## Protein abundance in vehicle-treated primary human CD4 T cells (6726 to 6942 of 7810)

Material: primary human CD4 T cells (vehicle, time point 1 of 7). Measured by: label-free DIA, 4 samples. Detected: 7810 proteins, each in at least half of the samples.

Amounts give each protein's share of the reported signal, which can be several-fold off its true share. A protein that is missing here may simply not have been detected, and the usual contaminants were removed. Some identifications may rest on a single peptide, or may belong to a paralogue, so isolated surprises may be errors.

MECR – Enoyl-[acyl-carrier-protein] reductase, mitochondrial  4.3 ppm
RMI1 – RecQ-mediated genome instability protein 1  4.3 ppm
TRIM46 – Tripartite motif-containing protein 46  4.3 ppm
LMTK2 – Serine/threonine-protein kinase LMTK2  4.3 ppm
SLC41A3 – Solute carrier family 41 member 3  4.3 ppm
FAM8A1 – Protein FAM8A1  4.3 ppm
TFE3 – Transcription factor E3  4.3 ppm
RDH10 – Retinol dehydrogenase 10  4.3 ppm
WWP2 – NEDD4-like E3 ubiquitin-protein ligase WWP2  4.3 ppm
NEK4 – Serine/threonine-protein kinase Nek4  4.3 ppm
MAPK11 – Mitogen-activated protein kinase 11  4.3 ppm
AFF4 – AF4/FMR2 family member 4  4.3 ppm
POGLUT2 – Protein O-glucosyltransferase 2  4.3 ppm
FBH1 – F-box DNA helicase 1  4.3 ppm
PDZD8 – PDZ domain-containing protein 8  4.3 ppm
ZDHHC6 – Palmitoyltransferase ZDHHC6  4.3 ppm
RHBDF2 – Inactive rhomboid protein 2  4.3 ppm
EME1 – Structure-specific endonuclease subunit EME1  4.3 ppm
NEK3 – Serine/threonine-protein kinase Nek3  4.3 ppm
PKIA – cAMP-dependent protein kinase inhibitor alpha  4.2 ppm
CREG1 – Protein CREG1  4.2 ppm
WDR24 – GATOR2 complex protein WDR24  4.2 ppm
PNPLA8 – Calcium-independent phospholipase A2-gamma  4.2 ppm
IGFBP2 – Insulin-like growth factor-binding protein 2  4.2 ppm
EOGT – EGF domain-specific O-linked N-acetylglucosamine transferase  4.2 ppm
PARS2 – Probable proline--tRNA ligase, mitochondrial  4.2 ppm
HLA-H – Putative HLA class I histocompatibility antigen, alpha chain H  4.2 ppm
COL18A1 – Collagen alpha-1(XVIII) chain  4.2 ppm
DEAF1 – Deformed epidermal autoregulatory factor 1 homolog  4.2 ppm
RELL1 – RELT-like protein 1  4.2 ppm
PIK3C2A – Phosphatidylinositol 4-phosphate 3-kinase C2 domain-containing subunit alpha  4.2 ppm
RNF6 – E3 ubiquitin-protein ligase RNF6  4.2 ppm
ZNF131 – Zinc finger protein 131  4.2 ppm
RNF10 – E3 ubiquitin-protein ligase RNF10  4.2 ppm
RC3H1 – Roquin-1  4.2 ppm
TAB3 – TGF-beta-activated kinase 1 and MAP3K7-binding protein 3  4.2 ppm
HENMT1 – Small RNA 2'-O-methyltransferase  4.2 ppm
FERRY3 – Ferry endosomal RAB5 effector complex subunit 3  4.2 ppm
SLC25A32 – Solute carrier family 25 member 32  4.2 ppm
BEND3 – BEN domain-containing protein 3  4.2 ppm
FBXL12 – F-box/LRR-repeat protein 12  4.2 ppm
SQLE – Squalene monooxygenase  4.2 ppm
PRMT2 – Protein arginine N-methyltransferase 2  4.2 ppm, seen in 2 of 4
IMPACT – Protein IMPACT  4.2 ppm
KBTBD11 – Kelch repeat and BTB domain-containing protein 11  4.2 ppm
PPP1R16B – Protein phosphatase 1 regulatory inhibitor subunit 16B  4.2 ppm
KBTBD2 – Kelch repeat and BTB domain-containing protein 2  4.2 ppm
AMACR – Alpha-methylacyl-CoA racemase  4.2 ppm
TIMM10B – Mitochondrial import inner membrane translocase subunit Tim10 B  4.2 ppm
ITGA6 – Integrin alpha-6  4.2 ppm
TP53INP2 – Tumor protein p53-inducible nuclear protein 2  4.2 ppm, seen in 3 of 4
SURF6 – Surfeit locus protein 6  4.2 ppm, seen in 3 of 4
SPAG1 – Sperm-associated antigen 1  4.2 ppm
TCP11L1 – T-complex protein 11-like protein 1  4.2 ppm
ATF6B – Cyclic AMP-dependent transcription factor ATF-6 beta  4.2 ppm
C1GALT1C1 – C1GALT1-specific chaperone 1  4.1 ppm
NEURL4 – Neuralized-like protein 4  4.1 ppm
FAM110A – Protein FAM110A  4.1 ppm
SACS – Sacsin  4.1 ppm
DOP1B – Protein DOP1B  4.1 ppm
GRPEL2 – GrpE protein homolog 2, mitochondrial  4.1 ppm
CDK10 – Cyclin-dependent kinase 10  4.1 ppm
UNC93B1 – Protein unc-93 homolog B1  4.1 ppm
RCN3 – Reticulocalbin-3  4.1 ppm, seen in 3 of 4
ZBTB40 – Zinc finger and BTB domain-containing protein 40  4.1 ppm
USP46 – Ubiquitin carboxyl-terminal hydrolase 46  4.1 ppm
DGKQ – Diacylglycerol kinase theta  4.1 ppm
PDIK1L – Serine/threonine-protein kinase PDIK1L  4.1 ppm
KIFAP3 – Kinesin-associated protein 3  4.1 ppm
PEX13 – Peroxisomal membrane protein PEX13  4.1 ppm
FAM204A – Protein FAM204A  4.1 ppm
DHRSX – Polyprenol dehydrogenase  4.1 ppm
CCDC92 – Coiled-coil domain-containing protein 92  4.1 ppm
MT1H – Metallothionein-1H  4.1 ppm
RECQL4 – ATP-dependent DNA helicase Q4  4.1 ppm
PRMT9 – Protein arginine N-methyltransferase 9  4.1 ppm
CCNL1 – Cyclin-L1  4.1 ppm
HACE1 – E3 ubiquitin-protein ligase HACE1  4.1 ppm
SNX14 – Sorting nexin-14  4.1 ppm
CAMKK2 – Calcium/calmodulin-dependent protein kinase kinase 2  4.1 ppm
LRATD2 – Protein LRATD2  4.1 ppm
DIPK1A – Divergent protein kinase domain 1A  4.1 ppm
TMEM106A – Transmembrane protein 106A  4.1 ppm, seen in 3 of 4
GPR108 – Protein GPR108  4.1 ppm
DTNB – Dystrobrevin beta  4.1 ppm
GPSM3 – G-protein-signaling modulator 3  4.1 ppm
CA5B – Carbonic anhydrase 5B, mitochondrial  4.1 ppm, seen in 3 of 4
KDM6A – Lysine-specific demethylase 6A  4.1 ppm
DEPDC5 – GATOR1 complex protein DEPDC5  4.1 ppm
RNF187 – E3 ubiquitin-protein ligase RNF187  4.1 ppm
TRBV20-1 – T cell receptor beta variable 20-1  4.1 ppm
ARHGAP11A – Rho GTPase-activating protein 11A  4.1 ppm
AEBP2 – Zinc finger protein AEBP2  4.1 ppm
ST6GALNAC6 – Alpha-N-acetylgalactosaminide alpha-2,6-sialyltransferase 6  4.1 ppm
NPRL2 – GATOR1 complex protein NPRL2  4 ppm
PNPLA2 – Patatin-like phospholipase domain-containing protein 2  4 ppm
SLC25A26 – Mitochondrial S-adenosylmethionine carrier protein  4 ppm
IL2RB – Interleukin-2 receptor subunit beta  4 ppm
FBXW5 – F-box/WD repeat-containing protein 5  4 ppm
CDK17 – Cyclin-dependent kinase 17  4 ppm
MSANTD2 – Myb/SANT-like DNA-binding domain-containing protein 2  4 ppm
SCAPER – S phase cyclin A-associated protein in the endoplasmic reticulum  4 ppm
CUX1 – Protein CASP  4 ppm
LIMK1 – LIM domain kinase 1  4 ppm
ORC6 – Origin recognition complex subunit 6  4 ppm
R3HDM2 – R3H domain-containing protein 2  4 ppm
TMEM222 – Transmembrane protein 222  4 ppm
IDUA – Alpha-L-iduronidase  4 ppm
EEF1AKMT1 – EEF1A lysine methyltransferase 1  4 ppm
TATDN3 – Deoxyribonuclease TATDN3  4 ppm
SEMA4B – Semaphorin-4B  4 ppm
ALDH7A1 – Alpha-aminoadipic semialdehyde dehydrogenase  4 ppm
PABIR2 – PABIR family member 2  4 ppm
SAT2 – Thialysine N-epsilon-acetyltransferase  4 ppm
FOXO3 – Forkhead box protein O3  4 ppm
MRPL30 – Large ribosomal subunit protein uL30m  4 ppm
UHMK1 – Serine/threonine-protein kinase Kist  4 ppm
KXD1 – KxDL motif-containing protein 1  4 ppm
IFT57 – Intraflagellar transport protein 57 homolog  4 ppm
ANKS1B – Ankyrin repeat and sterile alpha motif domain-containing protein 1B  4 ppm
AIRIM – AFG2-interacting ribosome maturation factor  4 ppm
TMOD2 – Tropomodulin-2  4 ppm
AHDC1 – Transcription factor Gibbin  4 ppm
NRBP2 – Nuclear receptor-binding protein 2  4 ppm
ATF5 – Cyclic AMP-dependent transcription factor ATF-5  4 ppm, seen in 3 of 4
MAST2 – Microtubule-associated serine/threonine-protein kinase 2  4 ppm
PCED1B – PC-esterase domain-containing protein 1B  4 ppm
CMIP – C-Maf-inducing protein  4 ppm
CARMIL1 – F-actin-uncapping protein LRRC16A  4 ppm
SAPCD2 – Suppressor APC domain-containing protein 2  4 ppm
MAP4K5 – Mitogen-activated protein kinase kinase kinase kinase 5  4 ppm
NSD1 – Histone-lysine N-methyltransferase, H3 lysine-36 specific  4 ppm
PARP2 – Poly [ADP-ribose] polymerase 2  4 ppm
GET1 – Guided entry of tail-anchored proteins factor 1  4 ppm
COPS9 – COP9 signalosome complex subunit 9  4 ppm
APBA3 – Amyloid-beta A4 precursor protein-binding family A member 3  4 ppm
TCHP – Trichoplein keratin filament-binding protein  4 ppm
ARHGEF3 – Rho guanine nucleotide exchange factor 3  4 ppm
TRDMT1 – tRNA (cytosine(38)-C(5))-methyltransferase  4 ppm
ZBTB33 – Transcriptional regulator Kaiso  4 ppm
TIMP1 – Metalloproteinase inhibitor 1  3.9 ppm
TNFAIP8L1 – Tumor necrosis factor alpha-induced protein 8-like protein 1  3.9 ppm
WDR62 – WD repeat-containing protein 62  3.9 ppm
ZBTB21 – Zinc finger and BTB domain-containing protein 21  3.9 ppm
BASP1 – Brain acid soluble protein 1  3.9 ppm
PAAT – ATPase PAAT  3.9 ppm
SKI – Ski oncogene  3.9 ppm
MIS18BP1 – Mis18-binding protein 1  3.9 ppm
CCDC61 – Centrosomal protein CCDC61  3.9 ppm
GPBP1 – Vasculin  3.9 ppm
FUNDC1 – FUN14 domain-containing protein 1  3.9 ppm
MCRS1 – Microspherule protein 1  3.9 ppm
SLC35B1 – Solute carrier family 35 member B1  3.9 ppm
ZNF654 – Zinc finger protein 654  3.9 ppm
MINDY2 – Ubiquitin carboxyl-terminal hydrolase MINDY-2  3.9 ppm
LRRC28 – Leucine-rich repeat-containing protein 28  3.9 ppm
CEP85L – Centrosomal protein of 85 kDa-like  3.9 ppm
FAM98C – Protein FAM98C  3.9 ppm
HMGXB4 – HMG domain-containing protein 4  3.9 ppm
COQ7 – NADPH-dependent 3-demethoxyubiquinone 3-hydroxylase, mitochondrial  3.9 ppm
GRB10 – Growth factor receptor-bound protein 10  3.9 ppm
HERC5 – E3 ISG15--protein ligase HERC5  3.9 ppm
PIGX – GPI alpha-1,4-mannosyltransferase I, stabilizing subunit  3.9 ppm
NF1 – Neurofibromin  3.9 ppm
SLC35E2B – Solute carrier family 35 member E2B  3.9 ppm, seen in 3 of 4
SRSF8 – Serine/arginine-rich splicing factor 8  3.9 ppm
FAM169A – Soluble lamin-associated protein of 75 kDa  3.9 ppm
DMTF1 – Cyclin-D-binding Myb-like transcription factor 1  3.9 ppm
SLC25A44 – Solute carrier family 25 member 44  3.9 ppm
KLHL11 – Kelch-like protein 11  3.9 ppm
NT5DC2 – 5'-nucleotidase domain-containing protein 2  3.9 ppm
MED11 – Mediator of RNA polymerase II transcription subunit 11  3.9 ppm
WDR45B – WD repeat domain phosphoinositide-interacting protein 3  3.9 ppm
EPHA3 – Ephrin type-A receptor 3  3.9 ppm
DHRS2 – Dehydrogenase/reductase SDR family member 2, mitochondrial  3.9 ppm
RGL2 – Ral guanine nucleotide dissociation stimulator-like 2  3.9 ppm
ATP6V0A1 – V-type proton ATPase 116 kDa subunit a 1  3.9 ppm
CNOT6 – CCR4-NOT transcription complex subunit 6  3.9 ppm
EPHA1 – Ephrin type-A receptor 1  3.8 ppm
TRIM34 – E3 ubiquitin-protein ligase TRIM34  3.8 ppm
ZNF106 – Zinc finger protein 106  3.8 ppm
B4GALT1 – Beta-1,4-galactosyltransferase 1  3.8 ppm
NQO1 – NAD(P)H dehydrogenase [quinone] 1  3.8 ppm, seen in 2 of 4
CALHM2 – Calcium homeostasis modulator protein 2  3.8 ppm
ZNF672 – Zinc finger protein 672  3.8 ppm
MTG2 – Mitochondrial ribosome-associated GTPase 2  3.8 ppm
OXNAD1 – Oxidoreductase NAD-binding domain-containing protein 1  3.8 ppm
E2F8 – Transcription factor E2F8  3.8 ppm
MPLKIP – M-phase-specific PLK1-interacting protein  3.8 ppm
PEX5 – Peroxisomal targeting signal 1 receptor  3.8 ppm
HDAC10 – Polyamine deacetylase HDAC10  3.8 ppm
ING5 – Inhibitor of growth protein 5  3.8 ppm
GSTM4 – Glutathione S-transferase Mu 4  3.8 ppm, seen in 3 of 4
SCLT1 – Sodium channel and clathrin linker 1  3.8 ppm
RNF170 – E3 ubiquitin-protein ligase RNF170  3.8 ppm
FZR1 – Fizzy-related protein homolog  3.8 ppm
TAFAZZIN – Tafazzin  3.8 ppm
NSUN3 – tRNA (cytosine(34)-C(5))-methyltransferase, mitochondrial  3.8 ppm
ZNRD2 – Protein ZNRD2  3.8 ppm
LZTS1 – Leucine zipper putative tumor suppressor 1  3.8 ppm
NME2P1 – Putative nucleoside diphosphate kinase  3.8 ppm, seen in 2 of 4
CENPE – Centromere-associated protein E  3.8 ppm
DROSHA – Ribonuclease 3  3.8 ppm
MICAL3 – [F-actin]-monooxygenase MICAL3  3.8 ppm
FAM221A – Protein FAM221A  3.8 ppm
CCNL2 – Cyclin-L2  3.8 ppm
ANKRD49 – Ankyrin repeat domain-containing protein 49  3.8 ppm
UAP1 – UDP-N-acetylhexosamine pyrophosphorylase  3.8 ppm
ZNF276 – Zinc finger protein 276  3.8 ppm
KAT5 – Histone acetyltransferase KAT5  3.8 ppm
KAT14 – Cysteine-rich protein 2-binding protein  3.8 ppm
KLHL5 – Kelch-like protein 5  3.8 ppm
NAPB – Beta-soluble NSF attachment protein  3.8 ppm
MOB3C – MOB kinase activator 3C  3.8 ppm
ITPKC – Inositol-trisphosphate 3-kinase C  3.8 ppm
SENP5 – Sentrin-specific protease 5  3.8 ppm
ZNF264 – Zinc finger protein 264  3.8 ppm